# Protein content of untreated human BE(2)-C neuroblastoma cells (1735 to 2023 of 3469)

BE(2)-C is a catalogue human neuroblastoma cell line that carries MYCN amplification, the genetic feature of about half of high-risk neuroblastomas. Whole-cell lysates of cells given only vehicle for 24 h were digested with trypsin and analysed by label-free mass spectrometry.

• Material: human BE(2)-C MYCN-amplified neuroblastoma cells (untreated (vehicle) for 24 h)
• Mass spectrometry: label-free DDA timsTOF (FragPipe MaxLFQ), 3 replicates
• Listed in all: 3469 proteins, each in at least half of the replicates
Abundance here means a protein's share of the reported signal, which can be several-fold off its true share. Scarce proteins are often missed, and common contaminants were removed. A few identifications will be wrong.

gene_name	name	abundance (ppm)	detected_in
PCID2	PCI domain-containing protein 2	130	3/3
LDAH	Lipid droplet-associated hydrolase	130	3/3
NVL	Nuclear valosin-containing protein-like	130	3/3
PPP1CC	Serine/threonine-protein phosphatase PP1-gamma catalytic subunit	130	3/3
MRPS34	Small ribosomal subunit protein mS34	130	3/3
CNDP2	Cytosolic non-specific dipeptidase	130	3/3
MGST3	Glutathione S-transferase 3, mitochondrial	130	3/3
CPSF3	Cleavage and polyadenylation specificity factor subunit 3	130	3/3
SDAD1	Protein SDA1 homolog	130	3/3
SAMHD1	Deoxynucleoside triphosphate triphosphohydrolase SAMHD1	130	3/3
PAPOLA	Poly(A) polymerase alpha	130	3/3
SAMM50	Sorting and assembly machinery component 50 homolog	130	3/3
FSD1	Fibronectin type III and SPRY domain-containing protein 1	130	3/3
VPS16	Vacuolar protein sorting-associated protein 16 homolog	130	3/3
DDX28	Probable ATP-dependent RNA helicase DDX28	130	3/3
TMED2	Transmembrane emp24 domain-containing protein 2	130	3/3
HTATSF1	17S U2 SnRNP complex component HTATSF1	130	3/3
MPHOSPH10	U3 small nucleolar ribonucleoprotein protein MPP10	130	3/3
ZC3HAV1L	Zinc finger CCCH-type antiviral protein 1-like	130	3/3
NDUFB7	NADH dehydrogenase [ubiquinone] 1 beta subcomplex subunit 7	130	3/3
KDM3B	Lysine-specific demethylase 3B	130	3/3
POLR2A	DNA-directed RNA polymerase II subunit RPB1	130	3/3
CARMIL2	Capping protein, Arp2/3 and myosin-I linker protein 2	130	3/3
TBCE	Tubulin-specific chaperone E	130	3/3
GLOD4	Glyoxalase domain-containing protein 4	130	3/3
MTAP	S-methyl-5'-thioadenosine phosphorylase	130	3/3
CSK	Tyrosine-protein kinase CSK	130	3/3
CCS	Copper chaperone for superoxide dismutase	130	2/3
SLC39A14	Metal cation symporter ZIP14	130	3/3
HK2	Hexokinase-2	130	3/3
STAG2	Cohesin subunit SA-2	130	3/3
EXOSC4	Exosome complex component RRP41	130	3/3
POLR2B	DNA-directed RNA polymerase II subunit RPB2	130	3/3
HECTD1	E3 ubiquitin-protein ligase HECTD1	120	3/3
EXOSC5	Exosome complex component RRP46	120	3/3
CPVL	Probable serine carboxypeptidase CPVL	120	3/3
SARM1	NAD(+) hydrolase SARM1	120	3/3
GON7	EKC/KEOPS complex subunit GON7	120	3/3
GLYR1	Cytokine-like nuclear factor N-PAC	120	3/3
RBM22	Pre-mRNA-splicing factor RBM22	120	3/3
GTF3C3	General transcription factor 3C polypeptide 3	120	3/3
UQCRH	Cytochrome b-c1 complex subunit 6, mitochondrial	120	3/3
ELAVL4	ELAV-like protein 4	120	3/3
USP22	Ubiquitin carboxyl-terminal hydrolase 22	120	3/3
LSM14B	Protein LSM14 homolog B	120	3/3
RBM10	RNA-binding protein 10	120	3/3
KIF1A	Kinesin-like protein KIF1A	120	3/3
LCLAT1	Lysocardiolipin acyltransferase 1	120	3/3
RFC5	Replication factor C subunit 5	120	3/3
PEA15	Astrocytic phosphoprotein PEA-15	120	3/3
PGM3	Phosphoacetylglucosamine mutase	120	3/3
FKBP8	Peptidyl-prolyl cis-trans isomerase FKBP8	120	3/3
ARL8A	ADP-ribosylation factor-like protein 8A	120	3/3
MFN2	Mitofusin-2	120	3/3
CARS1	Cysteine--tRNA ligase, cytoplasmic	120	3/3
ATL1	Atlastin-1	120	3/3
ATP6V0D1	V-type proton ATPase subunit d 1	120	3/3
TXNRD2	Thioredoxin reductase 2, mitochondrial	120	3/3
STT3A	Dolichyl-diphosphooligosaccharide--protein glycosyltransferase subunit STT3A	120	3/3
PPA2	Inorganic pyrophosphatase 2, mitochondrial	120	3/3
ANAPC7	Anaphase-promoting complex subunit 7	120	3/3
BTF3	Transcription factor BTF3	120	3/3
SSU72	RNA polymerase II subunit A C-terminal domain phosphatase SSU72	120	3/3
NUBP1	Cytosolic Fe-S cluster assembly factor NUBP1	120	3/3
MRPL39	Large ribosomal subunit protein mL39	120	3/3
CHCHD6	MICOS complex subunit MIC25	120	3/3
WDR5	WD repeat-containing protein 5	120	3/3
TRIP11	Thyroid receptor-interacting protein 11	120	3/3
NDUFS6	NADH dehydrogenase [ubiquinone] iron-sulfur protein 6, mitochondrial	120	3/3
DHCR7	7-dehydrocholesterol reductase	120	3/3
PTPN1	Tyrosine-protein phosphatase non-receptor type 1	120	3/3
CLASP1	CLIP-associating protein 1	120	3/3
TRAF2	TNF receptor-associated factor 2	120	3/3
TIMM8B	Mitochondrial import inner membrane translocase subunit Tim8 B	120	3/3
TIAL1	Nucleolysin TIAR	120	3/3
TCOF1	Treacle protein	120	3/3
CTNNB1	Catenin beta-1	120	3/3
GALNT2	Polypeptide N-acetylgalactosaminyltransferase 2	120	3/3
NSMCE3	Non-structural maintenance of chromosomes element 3 homolog	120	3/3
GCDH	Glutaryl-CoA dehydrogenase, mitochondrial	120	3/3
GOSR1	Golgi SNAP receptor complex member 1	120	3/3
IVD	Isovaleryl-CoA dehydrogenase, mitochondrial	120	3/3
CHN1	N-chimaerin	120	3/3
CARM1	Histone-arginine methyltransferase CARM1	120	3/3
CPNE8	Copine-8	120	3/3
LPCAT1	Lysophosphatidylcholine acyltransferase 1	120	3/3
RRP12	RRP12-like protein	120	3/3
VPS51	Vacuolar protein sorting-associated protein 51 homolog	120	3/3
UGP2	UTP--glucose-1-phosphate uridylyltransferase	120	3/3
RAD50	DNA repair protein RAD50	120	3/3
PAXX	Protein PAXX	120	3/3
MRPL3	Large ribosomal subunit protein uL3m	120	3/3
CTNND1	Catenin delta-1	120	3/3
COQ8A	Atypical kinase COQ8A, mitochondrial	120	3/3
ORC4	Origin recognition complex subunit 4	120	3/3
IRF2BPL	Probable E3 ubiquitin-protein ligase IRF2BPL	120	3/3
SNX27	Sorting nexin-27	120	3/3
EXOSC3	Exosome complex component RRP40	120	3/3
SMARCAD1	SWI/SNF-related matrix-associated actin-dependent regulator of chromatin subfamily A containing DEAD/H box 1	120	3/3
NOSIP	Nitric oxide synthase-interacting protein	120	3/3
NOP10	H/ACA ribonucleoprotein complex subunit 3	120	3/3
OGDH	2-oxoglutarate dehydrogenase complex component E1	120	3/3
GTF3C4	General transcription factor 3C polypeptide 4	120	3/3
AKAP8	A-kinase anchor protein 8	120	3/3
RDH11	Retinol dehydrogenase 11	120	3/3
SETD7	Histone-lysine N-methyltransferase SETD7	120	3/3
LNPK	Endoplasmic reticulum junction formation protein lunapark	120	3/3
PPAN	Suppressor of SWI4 1 homolog	120	3/3
RHOC	Rho-related GTP-binding protein RhoC	120	3/3
PTPN12	Tyrosine-protein phosphatase non-receptor type 12	120	3/3
RBM26	RNA-binding protein 26	120	3/3
PEG10	Retrotransposon-derived protein PEG10	120	3/3
GDAP1	Ganglioside-induced differentiation-associated protein 1	120	3/3
AGK	Acylglycerol kinase, mitochondrial	120	3/3
LETM1	Mitochondrial proton/calcium exchanger protein	120	3/3
POLD3	DNA polymerase delta subunit 3	120	3/3
DIDO1	Death-inducer obliterator 1	120	3/3
PHIP	PH-interacting protein	120	3/3
PNPO	Pyridoxine-5'-phosphate oxidase	120	3/3
SF3B4	Splicing factor 3B subunit 4	120	3/3
ECPAS	Proteasome adapter and scaffold protein ECM29	120	3/3
RPE	Ribulose-phosphate 3-epimerase	120	3/3
WDHD1	WD repeat and HMG-box DNA-binding protein 1	120	3/3
SEC24D	Protein transport protein Sec24D	120	3/3
TBL3	Transducin beta-like protein 3	120	3/3
OGFOD1	Prolyl 3-hydroxylase OGFOD1	120	3/3
RNMT	mRNA cap guanine-N(7) methyltransferase	120	3/3
TXLNG	Gamma-taxilin	120	3/3
CDC16	Cell division cycle protein 16 homolog	120	3/3
BUD31	Protein BUD31 homolog	120	3/3
ISG20L2	Interferon-stimulated 20 kDa exonuclease-like 2	120	2/3
TRNT1	CCA tRNA nucleotidyltransferase 1, mitochondrial	120	3/3
UBE2T	Ubiquitin-conjugating enzyme E2 T	120	3/3
COPS7B	COP9 signalosome complex subunit 7b	120	3/3
NOVA2	RNA-binding protein Nova-2	120	3/3
RBMS1	RNA-binding motif, single-stranded-interacting protein 1	120	3/3
MRPS17	Small ribosomal subunit protein uS17m	120	3/3
MRPS27	Small ribosomal subunit protein mS27	120	3/3
MSI2	RNA-binding protein Musashi homolog 2	120	3/3
POLA2	DNA polymerase alpha subunit B	120	3/3
NUDT9	ADP-ribose pyrophosphatase, mitochondrial	120	3/3
GRWD1	Glutamate-rich WD repeat-containing protein 1	120	3/3
PKLR	Pyruvate kinase PKLR	120	3/3
STUB1	E3 ubiquitin-protein ligase CHIP	120	3/3
PPP2CB	Serine/threonine-protein phosphatase 2A catalytic subunit beta isoform	120	3/3
UBR4	E3 ubiquitin-protein ligase UBR4	120	3/3
PPP6R3	Serine/threonine-protein phosphatase 6 regulatory subunit 3	120	3/3
TRIR	Telomerase RNA component interacting RNase	120	3/3
NMD3	60S ribosomal export protein NMD3	120	3/3
MTX2	Metaxin-2	120	3/3
DNPH1	5-hydroxymethyl-dUMP N-hydrolase	120	3/3
LPCAT2	Lysophosphatidylcholine acyltransferase 2	120	3/3
OXA1L	Mitochondrial inner membrane protein OXA1L	120	3/3
PPP1R7	Protein phosphatase 1 regulatory subunit 7	120	3/3
CD81	CD81 antigen	120	3/3
MGME1	Mitochondrial genome maintenance exonuclease 1	120	3/3
PPP4R2	Serine/threonine-protein phosphatase 4 regulatory subunit 2	120	3/3
HBS1L	HBS1-like protein	120	3/3
NUP37	Nucleoporin Nup37	120	3/3
KRAS	GTPase KRas	120	3/3
AAMP	Angio-associated migratory cell protein	120	3/3
APOO	MICOS complex subunit MIC26	110	3/3
TXNDC12	Thioredoxin domain-containing protein 12	110	3/3
BUD23	18S rRNA (guanine-N(7))-methyltransferase	110	3/3
PATZ1	POZ-, AT hook-, and zinc finger-containing protein 1	110	3/3
ATP6V0A1	V-type proton ATPase 116 kDa subunit a 1	110	3/3
KGD4	Alpha-ketoglutarate dehydrogenase component 4	110	3/3
UTP14A	U3 small nucleolar RNA-associated protein 14 homolog A	110	3/3
SCOC	Short coiled-coil protein	110	3/3
RBBP5	Retinoblastoma-binding protein 5	110	3/3
RB1	Retinoblastoma-associated protein	110	3/3
MCCC1	Methylcrotonoyl-CoA carboxylase subunit alpha, mitochondrial	110	3/3
NUP133	Nuclear pore complex protein Nup133	110	3/3
GNG10	Guanine nucleotide-binding protein G(I)/G(S)/G(O) subunit gamma-10	110	3/3
XAB2	Pre-mRNA-splicing factor SYF1	110	3/3
H3-3A	Histone H3.3	110	3/3
AASDHPPT	L-aminoadipate-semialdehyde dehydrogenase-phosphopantetheinyl transferase	110	3/3
TM9SF4	Transmembrane 9 superfamily member 4	110	3/3
PREB	Guanine nucleotide-exchange factor SEC12	110	3/3
FUBP1	Far upstream element-binding protein 1	110	3/3
ARHGAP17	Rho GTPase-activating protein 17	110	3/3
NCAPG	Condensin complex subunit 3	110	3/3
BOP1	Ribosome biogenesis protein BOP1	110	3/3
DPY30	Protein dpy-30 homolog	110	3/3
CIAO1	Probable cytosolic iron-sulfur protein assembly protein CIAO1	110	3/3
SYT1	Synaptotagmin-1	110	3/3
GSE1	Genetic suppressor element 1	110	3/3
ATP6V1C1	V-type proton ATPase subunit C 1	110	3/3
WDR36	WD repeat-containing protein 36	110	3/3
C11orf98	Uncharacterized protein C11orf98	110	3/3
MRPL45	Large ribosomal subunit protein mL45	110	3/3
ATP1B1	Sodium/potassium-transporting ATPase subunit beta-1	110	3/3
SP1	Transcription factor Sp1	110	3/3
PDLIM7	PDZ and LIM domain protein 7	110	3/3
ABCC1	Multidrug resistance-associated protein 1	110	3/3
SNAP23	Synaptosomal-associated protein 23	110	3/3
TXLNA	Alpha-taxilin	110	3/3
DDX50	ATP-dependent RNA helicase DDX50	110	3/3
SMU1	WD40 repeat-containing protein SMU1	110	3/3
ATL2	Atlastin-2	110	3/3
EXOSC8	Exosome complex component RRP43	110	3/3
BRCC3	Lys-63-specific deubiquitinase BRCC36	110	3/3
METTL1	tRNA (guanine-N(7)-)-methyltransferase	110	3/3
MAPRE2	Microtubule-associated protein RP/EB family member 2	110	3/3
TSNAX	Translin-associated protein X	110	3/3
ZC3H14	Zinc finger CCCH domain-containing protein 14	110	3/3
TOMM5	Mitochondrial import receptor subunit TOM5 homolog	110	3/3
SRPRA	Signal recognition particle receptor subunit alpha	110	3/3
CTSA	Lysosomal protective protein	110	3/3
COA3	Cytochrome c oxidase assembly factor 3 homolog, mitochondrial	110	3/3
TSR2	Pre-rRNA-processing protein TSR2 homolog	110	3/3
ACOT2	Acyl-coenzyme A thioesterase 2, mitochondrial	110	3/3
RNASEH2A	Ribonuclease H2 subunit A	110	3/3
MBD3	Methyl-CpG-binding domain protein 3	110	3/3
METAP1	Methionine aminopeptidase 1	110	3/3
WBP11	WW domain-binding protein 11	110	3/3
RPL7L1	Ribosomal protein uL30-like	110	3/3
MAD2L1	Mitotic spindle assembly checkpoint protein MAD2A	110	2/3
PRAF2	PRA1 family protein 2	110	3/3
RPA2	Replication protein A 32 kDa subunit	110	3/3
EXOSC1	Exosome complex component CSL4	110	3/3
PRRC2C	Protein PRRC2C	110	3/3
RABGGTB	Geranylgeranyl transferase type-2 subunit beta	110	3/3
UQCRQ	Cytochrome b-c1 complex subunit 8	110	3/3
NHLRC2	NHL repeat-containing protein 2	110	3/3
UQCRFS1	Cytochrome b-c1 complex subunit Rieske, mitochondrial	110	3/3
CYCS	Cytochrome c	110	3/3
GSS	Glutathione synthetase	110	3/3
ARMT1	Damage-control phosphatase ARMT1	110	3/3
UBL5	Ubiquitin-like protein 5	110	3/3
ISOC1	Isochorismatase domain-containing protein 1	110	3/3
BAZ1A	Bromodomain adjacent to zinc finger domain protein 1A	110	3/3
THOC7	THO complex subunit 7	110	3/3
LEMD2	LEM domain-containing protein 2	110	3/3
ARPC5L	Actin-related protein 2/3 complex subunit 5-like protein	110	3/3
PRPSAP1	Phosphoribosyl pyrophosphate synthase-associated protein 1	110	3/3
REEP5	Receptor expression-enhancing protein 5	110	3/3
FADS2	Acyl-CoA 6-desaturase	110	3/3
NDUFAF4	NADH dehydrogenase [ubiquinone] 1 alpha subcomplex assembly factor 4	110	3/3
NOP53	Ribosome biogenesis protein NOP53	110	3/3
NAXE	NAD(P)H-hydrate epimerase	110	3/3
OSBPL8	Oxysterol-binding protein-related protein 8	110	3/3
GSTO1	Glutathione S-transferase omega-1	110	3/3
GAK	Cyclin-G-associated kinase	110	3/3
MT-CO2	Cytochrome c oxidase subunit 2	110	3/3
CTSC	Dipeptidyl peptidase 1	110	3/3
NF2	Merlin	110	2/3
AGO2	Protein argonaute-2	110	3/3
PLXNB2	Plexin-B2	110	3/3
EIF2B5	Translation initiation factor eIF2B subunit epsilon	110	3/3
DDX56	Probable ATP-dependent RNA helicase DDX56	110	3/3
SUN1	SUN domain-containing protein 1	110	3/3
LMAN1	Protein ERGIC-53	110	3/3
VPS25	Vacuolar protein-sorting-associated protein 25	110	3/3
CTBP2	C-terminal-binding protein 2	110	3/3
CEBPB	CCAAT/enhancer-binding protein beta	110	2/3
STRN3	Striatin-3	110	3/3
VPS35L	VPS35 endosomal protein-sorting factor-like	110	2/3
TBL2	Transducin beta-like protein 2	110	3/3
ACAP2	Arf-GAP with coiled-coil, ANK repeat and PH domain-containing protein 2	110	3/3
ARMC6	Armadillo repeat-containing protein 6	110	3/3
DYNLL2	Dynein light chain 2, cytoplasmic	110	3/3
SEH1L	Nucleoporin SEH1	110	3/3
RAB35	Ras-related protein Rab-35	110	3/3
NELFA	Negative elongation factor A	110	3/3
MRPL38	Large ribosomal subunit protein mL38	110	3/3
RSF1	Remodeling and spacing factor 1	110	3/3
LAMTOR3	Ragulator complex protein LAMTOR3	110	3/3
LARP4	La-related protein 4	110	3/3
NUP54	Nucleoporin p54	110	3/3
NRBP1	Nuclear receptor-binding protein	110	3/3
GYG1	Glycogenin-1	110	3/3
CDK11A	Cyclin-dependent kinase 11A	110	3/3
SREK1	Splicing regulatory glutamine/lysine-rich protein 1	110	3/3
PWP2	Periodic tryptophan protein 2 homolog	110	3/3
SUPT6H	Transcription elongation factor SPT6	110	3/3
PUS1	Pseudouridylate synthase 1 homolog	110	3/3
ATP5MF	ATP synthase F(0) complex subunit f, mitochondrial	110	3/3
IGF2R	Cation-independent mannose-6-phosphate receptor	110	3/3
SLC6A15	Sodium-dependent neutral amino acid transporter B(0)AT2	110	2/3
MRRF	Ribosome-recycling factor, mitochondrial	110	3/3
ARL8B	ADP-ribosylation factor-like protein 8B	110	3/3
NOL11	Nucleolar protein 11	110	3/3
ATP5MK	ATP synthase F(0) complex subunit k, mitochondrial	110	3/3
EPB41L3	Band 4.1-like protein 3	110	3/3
GATA2	Endothelial transcription factor GATA-2	110	3/3
PITRM1	Presequence protease, mitochondrial	110	3/3
AMPD2	AMP deaminase 2	110	3/3
VDAC3	Non-selective voltage-gated ion channel VDAC3	110	3/3